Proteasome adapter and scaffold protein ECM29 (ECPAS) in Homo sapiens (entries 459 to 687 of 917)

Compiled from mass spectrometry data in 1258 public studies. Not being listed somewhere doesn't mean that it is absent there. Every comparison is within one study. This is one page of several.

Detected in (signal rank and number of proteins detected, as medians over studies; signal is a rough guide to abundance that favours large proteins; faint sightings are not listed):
- hepatocytes  no. 1400 of 3800 (6 studies, 1100 to 2800)
- HEL cells  no. 1600 of 5500 (1 study)
- SK-MEL-239 cells  no. 1500 of 4700 (1 study)
- colorectal tumor  no. 1600 of 5100 (4 studies, 1400 to 2500)
- Hs68 cells  no. 760 of 1200 (1 study)
- anterior lens capsule  no. 1700 of 5500 (1 study)
- HPB-ALL cells  no. 1300 of 3200 (1 study)
- ACHN cells  no. 1300 of 3400 (1 study)
- pluripotent stem cell-derived neurons  no. 1400 of 4100 (1 study)
- Hs 766T cells  no. 1100 of 2400 (2 studies)
- Panc-1 cells  no. 1700 of 5900 (7 studies, 570 to 2600)
- breast  no. 1800 of 6600 (2 studies, 1000 to 2600)
- SK-N-SH cells (Homo sapiens with Severe acute respiratory syndrome coronavirus 2)  no. 1500 of 4600 (1 study)
- SK-MEL-147 cells  no. 2000 of 8000 (1 study)
- neural stem cells  no. 2100 of 8400 (2 studies, 1900 to 2300)
- muscle-tendon tissue  no. 1200 of 3000 (1 study)
- right atrium  no. 1600 of 5200 (1 study)
- neural progenitor cells  no. 1800 of 6500 (4 studies, 1300 to 3200)
- adipocytes  no. 1400 of 3700 (2 studies, 310 to 2500)
- dentate gyrus  no. 1600 of 4900 (1 study)
- KM12SM cells  no. 1900 of 6700 (1 study)
- coronary artery endothelial cells  no. 1300 of 3100 (3 studies, 720 to 1600)
- keratinocytes  no. 1500 of 4100 (6 studies, 590 to 2300)
- hCMEC/D3 cells  no. 1700 of 5500 (2 studies, 1500 to 2000)
- patient-derived tumoroids  no. 1900 of 6600 (1 study)
- aortic smooth muscle cells  no. 1700 of 5300 (1 study)
- NCI-H292 cells  no. 1100 of 2000 (1 study)
- MAST109 cells  no. 2200 of 8700 (1 study)
- intestinal organoid monolayers (Homo sapiens with microbial community)  no. 1900 of 6300 (1 study)
- A431 cells  no. 1900 of 6200 (4 studies, 1400 to 2200)
- SU-DIPGXIII cells  no. 1200 of 2600 (1 study)
- ECRF24 cells  no. 1400 of 3300 (1 study)
- THP-1 cells  no. 1600 of 4600 (18 studies, middle half 1300 to 2100)
- Capan-2 cells  no. 1700 of 4900 (1 study)
- iPSC-derived astrocytes  no. 2000 of 6800 (4 studies, 960 to 2700)
- nasal mucosa  no. 1500 of 4000 (1 study)
- adrenal gland  no. 2000 of 6900 (2 studies, 1500 to 2500)
- exocrine pancreas  no. 1800 of 5800 (2 studies, 1700 to 1900)
- Merkel cell carcinoma xenograft tumor (Homo sapiens with Mus musculus)  no. 2500 of 11000 (1 study)
- Ramos cells  no. 1600 of 4500 (5 studies, 870 to 1900)
- peripheral blood AML blasts  no. 1800 of 5500 (1 study)
- iPSC-derived microglia  no. 1700 of 4800 (4 studies, 750 to 2300)
- lung microvascular endothelial cells  no. 1700 of 4600 (1 study)
- Calu-3 cells  no. 2100 of 7400 (2 studies, 1600 to 2600)
- lung tumor  no. 1700 of 4700 (5 studies, 480 to 4600)
- limbal epithelial stem cells  no. 1600 of 4100 (1 study)
- HFF-1 cells  no. 1700 of 4700 (4 studies, 800 to 2300)
- adrenal medulla  no. 1200 of 2400 (1 study)
- T cells  no. 1600 of 4000 (5 studies, 880 to 2100)
- KCNR cells  no. 2300 of 8700 (1 study)
- naive T cells  no. 1800 of 5400 (1 study)
- acute myeloid leukemia cells  no. 1600 of 4300 (1 study)
- olfactory neuroepithelial cells  no. 1400 of 2900 (1 study)
- astrocytes  no. 1600 of 4000 (3 studies, 1400 to 2200)
- myoblasts (Homo sapiens with Zika virus)  no. 1400 of 3300 (1 study)
- NUGC cells  no. 1200 of 2200 (1 study)
- B cells  no. 1800 of 4900 (2 studies, 1600 to 2000)
- ovarian carcinoma  no. 1700 of 4400 (1 study)
- cartilage chondrocytes  no. 1400 of 3100 (1 study)
- CD4+CCR6+ T cells  no. 1800 of 5000 (1 study)
- PANC-1 and stellate cell co-culture  no. 1200 of 2200 (1 study)
- 143B cells  no. 1700 of 4500 (1 study)
- IMR-32 cells  no. 1500 of 3200 (1 study)
- H460 cells  no. 1800 of 4800 (2 studies, 1600 to 2000)
- A549-ACE2 cells (Homo sapiens with Severe acute respiratory syndrome-related coronavirus)  no. 2000 of 5700 (1 study)
- pancreas  no. 1800 of 4500 (5 studies, 680 to 2100)
- leukemic stem/progenitor cells  no. 2300 of 7800 (1 study)
- HPAF-II cells  no. 1800 of 4900 (1 study)
- BT12 cells  no. 1300 of 2400 (1 study)
- mobilized peripheral blood CD34+ cells  no. 2400 of 8300 (1 study)
- colon goblet cells  no. 2100 of 6800 (1 study)
- HepaRG cells  no. 1300 of 2400 (1 study)
- cardiac organoids  no. 1900 of 5200 (2 studies, 1400 to 2400)
- MEG-01 cells  no. 2300 of 7300 (2 studies, 2000 to 2600)
- RMG-1 cells  no. 1300 of 2500 (1 study)
- left ventricle myocardium  no. 1400 of 2700 (1 study)
- articular chondrocytes  no. 2300 of 7200 (1 study)
- hippocampal graft (Homo sapiens with Mus musculus)  no. 2300 of 7600 (1 study)
- metastatic pancreatic ductal adenocarcinoma tumor  no. 2200 of 7000 (1 study)
- hTERT-BJ-5ta fibroblasts  no. 1300 of 2300 (1 study)
- MNT-1 cells  no. 2000 of 5800 (2 studies, 1100 to 3000)
- OCI cells  no. 1400 of 2900 (1 study)
- epidermis  no. 1200 of 2100 (2 studies)
- skin  no. 1600 of 3600 (8 studies, middle half 1500 to 1800)
- monocytes (Homo sapiens with Zika virus)  no. 1400 of 2800 (1 study)
- HSMM-C3 cells  no. 1700 of 4100 (1 study)
- WI-38 cells  no. 1400 of 2500 (1 study)
- MDA-MB-435 cells  no. 1200 of 2000 (1 study)
- iPSC-derived midbrain progenitor cells  no. 2200 of 6700 (1 study)
- liver  no. 1900 of 4800 (17 studies, middle half 1500 to 2700)
- WM-266-4 cells  no. 1400 of 2500 (1 study)
- breast tumor  no. 1700 of 3700 (6 studies, 1100 to 2400)
- SK-HEP-1 cells  no. 1700 of 3600 (1 study)
- CD8+ CAR-T cells  no. 2200 of 6400 (1 study)
- AMO-1 cells  no. 1800 of 3900 (2 studies, 1600 to 1900)
- transplanted colon organoids  no. 1900 of 4700 (1 study)
- premotor cortex  no. 1700 of 3700 (1 study)
- urinary bladder  no. 1900 of 4600 (1 study)
- neuroepithelial stem cells  no. 1600 of 3200 (1 study)
- KM12C cells  no. 2300 of 6800 (1 study)
- granulosa cells  no. 1800 of 4000 (4 studies, 830 to 2000)
- neural stem cell spheroids  no. 1500 of 2600 (1 study)
- bone marrow reticulocytes  no. 1200 of 1700 (1 study)
- EA.hy926 cells  no. 2500 of 7900 (2 studies, 2300 to 2800)
- monocyte-derived macrophages  no. 2200 of 5700 (7 studies, 970 to 3900)
- HFF-1 cells (Homo sapiens with Monkeypox virus)  no. 1600 of 3000 (1 study)
- cerebellum  no. 1600 of 3300 (1 study)
- OVCAR-3 cells  no. 2700 of 8700 (2 studies, 2000 to 3400)
- HMC3 cells  no. 2600 of 8100 (2 studies, 1200 to 4100)
- BE(2)-C cells  no. 2100 of 5400 (2 studies, 1900 to 2400)
- IMR-90 cells  no. 2500 of 7500 (1 study)
- colon  no. 1900 of 4400 (7 studies, 600 to 2800)
- DKFZ-BT40 cells  no. 2200 of 5600 (1 study)
- HCA2 fibroblasts  no. 1300 of 2000 (1 study)
- primary hepatocytes  no. 2200 of 5400 (2 studies, 2100 to 2200)
- skull bone marrow  no. 1900 of 4300 (1 study)
- brain  no. 2200 of 5700 (2 studies, 1900 to 2500)
- tear fluid  no. 1700 of 3200 (2 studies, 1600 to 1800)
- SUIT-2 cells  no. 1400 of 2300 (2 studies, 1100 to 1700)
- jejunal mucosa  no. 2400 of 6400 (1 study)
- right ventricle myocardium  no. 1500 of 2600 (1 study)
- NCI-H2030 cells  no. 2200 of 5600 (2 studies, 2000 to 2400)
- MOLT-16 cells  no. 1700 of 3400 (1 study)
- blood neutrophils  no. 1900 of 4000 (7 studies, 680 to 2100)
- cultured adipocytes  no. 2300 of 6000 (1 study)
- OCI-AML3 cells  no. 2000 of 4300 (3 studies, 1700 to 2600)
- Jurkat cells  no. 2500 of 6800 (11 studies, middle half 2000 to 3000)
- WaGa cells (Homo sapiens with Merkel cell polyomavirus)  no. 2000 of 4200 (1 study)
- SUP-T1 cells  no. 1700 of 3100 (1 study)
- QH cells  no. 1800 of 3500 (1 study)
- stem cell-derived islets  no. 2100 of 4700 (1 study)
- pancreatic stroma  no. 2300 of 5300 (1 study)
- gingival crevicular fluid (Homo sapiens with microbial community)  no. 1500 of 2500 (1 study)
- HMEC-1 cells  no. 1800 of 3300 (1 study)
- teratoma  no. 1800 of 3400 (1 study)
- dermis  no. 1600 of 2500 (2 studies, 1400 to 1800)
- CD8+ T cells  no. 1700 of 2900 (1 study)
- jejunal enteroids  no. 2600 of 6700 (1 study)
- CCRF-CEM cells  no. 1900 of 3600 (1 study)
- visceral adipose tissue  no. 1500 of 2400 (2 studies, 1300 to 1700)
- liver metastasis  no. 2600 of 7000 (1 study)
- C1R cells  no. 1500 of 2200 (1 study)
- frontal cortex  no. 2000 of 3900 (4 studies, 1400 to 2500)
- COR-L24 cells  no. 2900 of 8500 (1 study)
- cerebral cortex  no. 2400 of 5600 (3 studies, 2000 to 3400)
- SF188 cells  no. 1700 of 2800 (1 study)
- 3D bone model  no. 1800 of 3300 (1 study)
- HCC1937 cells  no. 2000 of 4100 (1 study)
- pancreatic ductal adenocarcinoma xenograft (Homo sapiens with Mus musculus)  no. 1700 of 2800 (1 study)
- brain organoids (Homo sapiens with Oropouche virus)  no. 2300 of 5200 (1 study)
- MD55A3 cells  no. 2800 of 7700 (1 study)
- kidney  no. 2100 of 4200 (4 studies, 1400 to 2200)
- PL45 cells  no. 1600 of 2500 (1 study)
- oral squamous cell carcinoma  no. 2200 of 4600 (1 study)
- diffuse intrinsic pontine glioma cells  no. 1600 of 2600 (1 study)
- monocytes  no. 1800 of 3000 (3 studies, 1300 to 1800)
- pheochromocytoma cells  no. 1900 of 3600 (1 study)
- neutrophils  no. 1800 of 3200 (3 studies, 1300 to 2600)
- tumor interstitial fluid  no. 1500 of 2200 (1 study)
- cytotrophoblast progenitor cells  no. 1800 of 2900 (1 study)
- myotubes  no. 1700 of 2500 (3 studies, 640 to 2200)
- jejunal enterocytes  no. 2600 of 6200 (1 study)
- HGEK-16 gingival keratinocytes  no. 1800 of 3100 (1 study)
- honeycomb cyst airway  no. 2000 of 3500 (1 study)
- HGEK-16 gingival keratinocytes (Homo sapiens with Aggregatibacter aphrophilus)  no. 1900 of 3300 (1 study)
- Huh7 xenograft tumor (Homo sapiens with Mus musculus)  no. 2200 of 4400 (1 study)
- pancreatic β-like cell spheroids  no. 1600 of 2400 (1 study)
- hippocampus  no. 2300 of 4700 (2 studies, 2100 to 2500)
- BT40 cells  no. 2300 of 4600 (1 study)
- AML cells  no. 2500 of 5800 (4 studies, 240 to 2900)
- colorectal adenoma  no. 2400 of 5200 (2 studies, 1900 to 2900)
- HGEK-16 gingival keratinocytes (Homo sapiens with Aggregatibacter aphrophilus with Aggregatibacter actinomycetemcomitans)  no. 1900 of 3300 (1 study)
- brainstem organoids  no. 1800 of 3000 (1 study)
- epithelial cells  no. 1800 of 2900 (1 study)
- vertebra  no. 2600 of 5700 (1 study)
- microglia  no. 2900 of 7200 (1 study)
- hepatocyte spheroids  no. 1900 of 3200 (3 studies, 1600 to 2000)
- chronic lymphocytic leukemia cells  no. 2000 of 3400 (2 studies)
- induced hepatocytes  no. 2600 of 5900 (1 study)
- CA1 region of hippocampus  no. 2500 of 5300 (1 study)
- pancreatic tumor epithelium  no. 1900 of 3200 (1 study)
- HGEK-16 gingival keratinocytes (Homo sapiens with Aggregatibacter actinomycetemcomitans)  no. 2000 of 3300 (1 study)
- skin-derived mast cells  no. 2200 of 4100 (1 study)
- intrahepatic cholangiocarcinoma cell lines  no. 1800 of 2700 (1 study)
- pelvis  no. 2600 of 5400 (1 study)
- temporal cortex  no. 2400 of 4800 (2 studies, 1900 to 3000)
- vertebra bone marrow  no. 2600 of 5400 (1 study)
- CD4+ T cells  no. 3100 of 7700 (2 studies, 1200 to 4900)
- MDA-MB-415 cells  no. 2200 of 4000 (1 study)
- SK-N-BE(2)-C cells  no. 2400 of 4700 (1 study)
- BT-20 cells  no. 2200 of 4000 (1 study)
- skin tumor  no. 2800 of 6500 (1 study)
- choroid plexus organoids  no. 2800 of 6300 (1 study)
- endometrium  no. 2200 of 4000 (1 study)
- BeWo b30 cells  no. 2300 of 4000 (1 study)
- adipose-derived stem cells  no. 2000 of 3100 (1 study)
- imBMEP-A cells  no. 2100 of 3500 (1 study)
- iPSC-derived dopaminergic neurons  no. 3400 of 8800 (1 study)
- craniopharyngioma  no. 2200 of 3600 (1 study)
- Burkitt lymphoma tumor  no. 2500 of 4900 (1 study)
- ileum  no. 2200 of 3500 (1 study)
- thyroid gland  no. 2400 of 4100 (2 studies, 2200 to 2500)
- 451Lu cells  no. 2300 of 4000 (1 study)
- kidney tubules  no. 2600 of 5000 (1 study)
- mitral valve  no. 2000 of 3000 (1 study)
- right atrial appendage  no. 2300 of 3900 (1 study)
- N/TERT-1 keratinocytes  no. 3100 of 6900 (1 study)
- skull  no. 2400 of 4200 (2 studies, 2100 to 2700)
- iPSC-derived midbrain dopaminergic neurons  no. 3100 of 6800 (2 studies, 1800 to 4300)
- NCI-H23 cells  no. 2900 of 6100 (2 studies, 2400 to 3500)
- tonsil  no. 2700 of 5000 (1 study)
- OV81.2 cells  no. 3200 of 7200 (1 study)
- CD3+ T cells  no. 2100 of 3100 (1 study)
- OMM2.5 cells  no. 2200 of 3400 (1 study)
- meninges  no. 2100 of 3100 (1 study)
- entorhinal cortex  no. 2600 of 4800 (1 study)
- NLF cells  no. 2300 of 3600 (1 study)
- pelvis bone marrow  no. 2800 of 5500 (1 study)
- thoracic aorta  no. 3200 of 6800 (1 study)
- substantia nigra  no. 2800 of 5000 (2 studies, 2600 to 2900)
- hematopoietic stem cells  no. 2300 of 3500 (1 study)
- blastocyst  no. 3000 of 5800 (1 study)
- SK-N-SH cells (Homo sapiens with Japanese encephalitis virus)  no. 2200 of 3200 (1 study)
- interventricular septum  no. 2900 of 5400 (1 study)
- carotid atherosclerotic plaque  no. 2700 of 4400 (1 study)
- kidney organoids  no. 2500 of 3800 (2 studies, 2400 to 2700)
- NBL-S cells  no. 2500 of 3900 (1 study)
- perirhinal cortex  no. 2900 of 4900 (1 study)
- RCC4 cells  no. 3300 of 6300 (1 study)